**Protein content of the hippocampus of 5-month-old wild-type mice (1 to 487 of 5848)**

Whole hippocampi were dissected from 5-month-old wild-type mice, which served as age-matched controls for the 5XFAD Alzheimer's disease model. Proteins were digested, the peptides fractionated at high pH and measured by label-free LC-MS.

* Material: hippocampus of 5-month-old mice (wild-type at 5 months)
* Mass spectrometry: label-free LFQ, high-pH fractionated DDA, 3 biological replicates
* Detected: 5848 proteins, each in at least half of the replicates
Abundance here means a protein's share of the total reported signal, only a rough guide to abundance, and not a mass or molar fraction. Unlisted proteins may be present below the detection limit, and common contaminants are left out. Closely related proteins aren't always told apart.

* Mbp  31000 ppm
* Actg1  29000 ppm
* Tuba1b  28000 ppm
* Tubb4b  23000 ppm
* Atp1a3  21000 ppm
* Plp1  16000 ppm
* Ywhaz  14000 ppm
* Atp5f1b  13000 ppm
* Sptan1  13000 ppm
* Cltc  12000 ppm
* Dpysl2  11000 ppm
* Cnp  10000 ppm
* Atp5f1a  9100 ppm
* Ckb  8500 ppm
* Hspa8  8500 ppm
* Syn1  8500 ppm
* Gapdh  8400 ppm
* Camk2a  8200 ppm
* Pkm  7600 ppm
* Aldoa  7500 ppm
* Eno1  7500 ppm
* Sptbn1  7300 ppm
* Basp1  6900 ppm
* Stxbp1  6200 ppm
* Tubb2b  5800 ppm
* Gpm6a  5500 ppm
* Mdh2  5500 ppm
* Dnm1  5300 ppm
* Gnao1  5300 ppm
* Slc25a4  5100 ppm
* Nsf  4800 ppm
* Gnb1  4800 ppm
* Atp1b1  4800 ppm
* Aco2  4700 ppm
* Slc1a2  4500 ppm
* Calm1  4400 ppm
* H4c1  4300 ppm
* Syn2  4200 ppm
* Hsp90ab1  4200 ppm
* Ywhae  4000 ppm
* Got2  3800 ppm
* Atp6v1a  3700 ppm
* Ywhag  3700 ppm
* Hk1  3600 ppm
* Dync1h1  3500 ppm
* Ppp3ca  3500 ppm
* Eno2  3400 ppm
* Mdh1  3400 ppm
* Ppia  3300 ppm
* H2bc12/H2bc7/Hist1h2bp/…  3300 ppm
* Ldhb  3200 ppm
* Map2  3100 ppm
* Tpi1  3000 ppm
* Sptbn2  2900 ppm
* Eef1a1  2900 ppm
* Got1  2900 ppm
* Rps27a  2900 ppm
* Pgam1  2900 ppm
* Syt1  2800 ppm
* Pgk1  2800 ppm
* Glul  2800 ppm
* Nefm  2700 ppm
* Map1a  2700 ppm
* Actb  2600 ppm
* Atp1a2  2500 ppm
* Ywhab  2500 ppm
* Arf3  2500 ppm
* Ldha  2500 ppm
* Ap2a1  2500 ppm
* H3-3a/H3-5  2400 ppm
* Tuba4a  2400 ppm
* Ap2b1  2400 ppm
* Ncdn  2300 ppm
* Snap25  2300 ppm
* Slc25a3  2300 ppm
* Gpi  2300 ppm
* Ank2  2200 ppm
* Atp1a1  2200 ppm
* Synj1  2200 ppm
* Ina  2200 ppm
* Camk2b  2100 ppm
* Rab3a  2100 ppm
* Atp6v1b2  2100 ppm
* Stx1b  2100 ppm
* H2ac20/Hist2h2aa1  2100 ppm
* Nefl  2000 ppm
* Gstm1  2000 ppm
* Ckmt1  2000 ppm
* Cs  2000 ppm
* Tubb4a  2000 ppm
* Atp6v0a1  2000 ppm
* Gdi1  1900 ppm
* Map6  1900 ppm
* Cracdl  1900 ppm
* Aldoc  1800 ppm
* Hpca  1800 ppm
* Hspd1  1800 ppm
* Vdac1  1800 ppm
* Cntn1  1800 ppm
* Thy1  1800 ppm
* Idh3a  1800 ppm
* Vamp2  1700 ppm
* Tubb3  1700 ppm
* Uqcrc2  1700 ppm
* Plec  1700 ppm
* Pebp1  1700 ppm
* Cadps  1700 ppm
* Ncam1  1600 ppm
* Glud1  1600 ppm
* Hsp90aa1  1600 ppm
* Mtco2  1600 ppm
* Cfl1  1600 ppm
* Crmp1  1600 ppm
* Gfap  1600 ppm
* Uchl1  1600 ppm
* Ap2a2  1500 ppm
* Uqcrc1  1500 ppm
* Slc25a12  1500 ppm
* Map1b  1500 ppm
* Ppp2r1a  1500 ppm
* Tnr  1500 ppm
* Idh3b  1500 ppm
* Slc25a5  1500 ppm
* Septin7  1500 ppm
* Vsnl1  1400 ppm
* Atp2b1  1400 ppm
* Tuba1a  1400 ppm
* Syp  1400 ppm
* Uba1  1400 ppm
* Pygb  1400 ppm
* Ywhah  1400 ppm
* Gdi2  1400 ppm
* Prkcg  1400 ppm
* Bsn  1400 ppm
* Slc1a3  1400 ppm
* Vcp  1400 ppm
* Cldn11  1400 ppm
* Actn1  1300 ppm
* Ndufs1  1300 ppm
* Atp2a2  1300 ppm
* Snap91  1300 ppm
* Crym  1300 ppm
* Atp2b3  1300 ppm
* Prdx5  1300 ppm
* Atp5pd  1300 ppm
* Atp5po  1300 ppm
* Ca2  1300 ppm
* Cox4i1  1200 ppm
* Syngap1  1200 ppm
* Atp6v1e1  1200 ppm
* Sh3gl2  1200 ppm
* Mapt  1200 ppm
* Snca  1200 ppm
* Atp6v0d1  1200 ppm
* Napb  1200 ppm
* Pfkm  1200 ppm
* Hspa4  1100 ppm
* Tkt  1100 ppm
* Tubb5  1100 ppm
* Pacsin1  1100 ppm
* Ywhaq  1100 ppm
* Prdx6  1100 ppm
* Nme2  1100 ppm
* Epb41l3  1100 ppm
* Hspa12a  1100 ppm
* Mog  1100 ppm
* Mobp  1000 ppm
* Pdha1  1000 ppm
* Ap2m1  1000 ppm
* Dlat  1000 ppm
* Tppp  1000 ppm
* Eef2  1000 ppm
* Septin5  1000 ppm
* Tubb2a  1000 ppm
* Gpd2  1000 ppm
* Ogdh  1000 ppm
* Camkv  990 ppm
* Pdhb  980 ppm
* Atp6v1h  980 ppm
* Hnrnpa3  970 ppm
* Immt  970 ppm
* Gnb2  960 ppm
* Myo5a  960 ppm
* Mapk1  950 ppm
* Cap1  950 ppm
* Sirt2  940 ppm
* Cyfip2  930 ppm
* Abat  930 ppm
* Tpm3  920 ppm
* Amph  920 ppm
* Stx1a  910 ppm
* Dmxl2  910 ppm
* Pfkp  910 ppm
* Tufm  900 ppm
* Slc17a7  900 ppm
* Rtn1  900 ppm
* Ndufv1  900 ppm
* Acat1  890 ppm
* Vdac2  890 ppm
* Sdha  880 ppm
* Arhgdia  880 ppm
* Rac1  880 ppm
* Sv2a  880 ppm
* Sucla2  870 ppm
* Atp5pb  870 ppm
* Cand1  870 ppm
* Myh10  850 ppm
* Rab6a  840 ppm
* Capza2  840 ppm
* Ppp3r1  840 ppm
* Add1  830 ppm
* Nckap1  830 ppm
* Pclo  830 ppm
* Atp5f1c  820 ppm
* Hnrnpk  810 ppm
* Syngr3  810 ppm
* Hspa9  790 ppm
* Npepps  790 ppm
* Septin11  780 ppm
* Dnm1l  780 ppm
* Nfasc  780 ppm
* Ndufa4  780 ppm
* Slc12a5  770 ppm
* Hspa5  740 ppm
* Gria2  730 ppm
* Arpc2  730 ppm
* Plcb1  730 ppm
* Dld  730 ppm
* Cpne6  730 ppm
* Fasn  720 ppm
* Hnrnpa2b1  720 ppm
* Atp6v1c1  710 ppm
* Eef1a2  710 ppm
* Aldh5a1  710 ppm
* Idh3g  700 ppm
* Pdia3  700 ppm
* Cox5a  700 ppm
* Dlg4  700 ppm
* Wdr1  700 ppm
* Gpm6b  690 ppm
* Gap43  690 ppm
* Prdx1  690 ppm
* Prkcb  680 ppm
* Hsph1  680 ppm
* Pfkl  680 ppm
* Rtn4  680 ppm
* Gnaq  680 ppm
* Uqcrfs1  680 ppm
* Opa1  680 ppm
* Sfxn3  670 ppm
* Slc8a2  670 ppm
* Slc25a22  670 ppm
* Hbbt1  670 ppm
* Sod2  650 ppm
* Capzb  650 ppm
* Fh  640 ppm
* Acot7  640 ppm
* Map2k1  640 ppm
* Phb2  640 ppm
* Nptn  640 ppm
* Marcks  640 ppm
* Cse1l  640 ppm
* Bin1  640 ppm
* Oxr1  640 ppm
* Nefh  630 ppm
* Apoe  630 ppm
* Ndrg2  630 ppm
* Atp2b2  630 ppm
* Gda  630 ppm
* Mif  630 ppm
* Dnajc5  630 ppm
* Srcin1  630 ppm
* Lsamp  630 ppm
* Gstp1/Gstp2  630 ppm
* Rap1gds1  620 ppm
* Atp1b2  620 ppm
* Pura  620 ppm
* Actr3  620 ppm
* Add2  620 ppm
* Myh9  620 ppm
* Rab1a  620 ppm
* Cplx2  610 ppm
* Ndufs2  610 ppm
* Aak1  600 ppm
* Ndufa9  600 ppm
* Anxa6  590 ppm
* Oxct1  590 ppm
* Hnrnpu  590 ppm
* Slc3a2  590 ppm
* Mag  590 ppm
* Epb41l1  580 ppm
* Ndufa10  580 ppm
* Mapk15  580 ppm, found in 2 of 3
* Prdx2  580 ppm
* Cycs  580 ppm
* Dlg2  580 ppm
* Coro1a  580 ppm
* Cox6c  560 ppm
* Bcan  560 ppm
* Cct3  560 ppm
* Psd3  550 ppm
* Igsf8  550 ppm
* Gls  550 ppm
* Rhoa  550 ppm
* Ran  550 ppm
* Usp5  540 ppm
* Atp6v0c  540 ppm
* Ptprz1  540 ppm
* Sv2b  540 ppm
* Ube2n  540 ppm
* Ppp1ca  540 ppm
* Tcp1  530 ppm
* Ahcyl1  530 ppm
* Septin3  530 ppm
* Cntnap1  530 ppm
* Slc25a11  530 ppm
* Pfn1  530 ppm
* Vdac3  530 ppm
* Hspe1  520 ppm
* Cct2  520 ppm
* Fscn1  520 ppm
* Cend1  510 ppm
* Dpp6  510 ppm
* Suclg1  510 ppm
* Ogdhl  500 ppm
* Vapa  500 ppm
* Dbn1  500 ppm
* Gstm5  500 ppm
* Hspa4l  500 ppm
* H1-4  500 ppm
* Gnai2  490 ppm
* Wdr7  490 ppm
* Tomm70  490 ppm
* Actr2  490 ppm
* Cct8  490 ppm
* Ndufa12  480 ppm
* Arpc4  480 ppm
* Calr  480 ppm
* Hsp90b1  480 ppm
* Atp5me  480 ppm
* Ap1b1  470 ppm
* Sncb  470 ppm
* Mtch2  460 ppm
* Vim  460 ppm
* Hpcal4  460 ppm
* Fth1  460 ppm
* Rab2a  460 ppm
* Stip1  460 ppm
* Arpc1a  450 ppm
* Ndufa13  450 ppm
* Rph3a  440 ppm
* Atp6v1g2  440 ppm
* Gng2  440 ppm
* Eef1g  430 ppm
* Dnajc6  430 ppm
* Phb1  430 ppm
* Dpysl3  430 ppm
* Vps35  430 ppm
* Ncan  430 ppm
* Cct5  420 ppm
* Ndufs3  420 ppm
* Qdpr  420 ppm
* Acly  420 ppm
* Rab11b  420 ppm
* Aldh2  420 ppm
* Ctnnb1  410 ppm
* Hba  410 ppm
* Ptk2b  410 ppm
* Atp6v1d  410 ppm
* Dpysl5  410 ppm
* Rab7a  410 ppm
* Rtn3  400 ppm
* Arpc3  400 ppm
* Ggt7  400 ppm
* Rab14  400 ppm
* Slc4a4  400 ppm
* Sbf1  400 ppm
* Macf1  400 ppm
* Dpysl4  400 ppm
* Magee1  400 ppm
* Hnrnpa1  400 ppm
* Kpnb1  400 ppm
* Gria1  400 ppm
* Ppp2ca  390 ppm
* Phgdh  390 ppm
* Sod1  390 ppm
* Otub1  390 ppm
* Dctn1  390 ppm
* Ehd3  390 ppm
* Cct6a  380 ppm
* Rhog  380 ppm
* Atp5mg  380 ppm
* Map4  380 ppm
* Matr3  380 ppm
* Canx  380 ppm
* Pcx  380 ppm
* Cct4  380 ppm
* Epb41l2  380 ppm
* Sfpq  380 ppm
* Rab3c  380 ppm
* Atp5mf  370 ppm
* Usp48  370 ppm
* Cap2  370 ppm
* Phf24  370 ppm
* Cltb  370 ppm
* Sirpa  370 ppm
* Napa  370 ppm
* Rab3d  370 ppm
* Cyc1  360 ppm
* Pgm1  360 ppm
* Eif4a1  360 ppm
* Pitpna  360 ppm
* Ndufb10  360 ppm
* Septin8  360 ppm
* Dynll2  360 ppm
* Dlst  360 ppm
* Atp5f1d  360 ppm
* Taldo1  350 ppm
* Letm1  350 ppm
* Hadha  350 ppm
* Ap3b2  350 ppm
* Pip5k1c  350 ppm
* Uqcrb  350 ppm
* Rpsa  350 ppm
* Ctnna2  350 ppm
* Cisd1  350 ppm
* Pde2a  350 ppm
* Ap3d1  350 ppm
* Aldh1l1  340 ppm
* Ryr2  340 ppm
* Cdc42  340 ppm
* Cbr1  340 ppm
* Acsl6  340 ppm
* Hapln1  340 ppm
* Kcnab2  340 ppm
* Homer1  340 ppm
* Cct7  340 ppm
* Atp8a1  340 ppm
* Sdhb  340 ppm
* Dctn2  330 ppm
* Ube2v1  330 ppm
* Napg  330 ppm
* Anxa5  330 ppm
* Hnrnpl  330 ppm
* Nrcam  330 ppm
* Wasf1  330 ppm
* Syngr1  330 ppm
* Rab10  330 ppm
* Lgi1  330 ppm
* Nbea  320 ppm
* Pgm2l1  320 ppm
* Anks1b  320 ppm
* Clta  320 ppm
* Baiap2  320 ppm
* Ddah1  320 ppm
* Gprin1  320 ppm
* Kiaa1671  320 ppm
* Rap1b  310 ppm
* Dclk1  310 ppm
* Cox5b  310 ppm
* Lmna  310 ppm
* Cox6b1  310 ppm
* Palm  310 ppm
* Csnk2a1  310 ppm
* Rps3  300 ppm
* Slc6a1  300 ppm
* Ctbp1  300 ppm
* Pcmt1  300 ppm
* Ank3  300 ppm
* Cyrib  300 ppm
* Gatd3  300 ppm
* Ndufa6  300 ppm
* Actn4  300 ppm
* Prkar2b  300 ppm
* Rpl7  290 ppm
* Ppp3cb  290 ppm
* Rplp0  290 ppm
* Icam5  290 ppm
* Hint1  290 ppm
* Phyhip  290 ppm
* Akap5  290 ppm
* Idh2  290 ppm
* Ddx5  290 ppm
* Pdxk  290 ppm
* Csrp1  290 ppm
* Ppp1r1b  280 ppm
* Opcml  280 ppm

Myelin basic protein and proteolipid protein rank among the most abundant proteins, reflecting the myelin present in hippocampal tissue. Neuronal proteins such as the alpha-3 Na/K-ATPase, synapsins, CaMKII alpha and syntaxin-binding protein 1 sit alongside cytoskeletal, glycolytic and mitochondrial proteins, as expected for brain.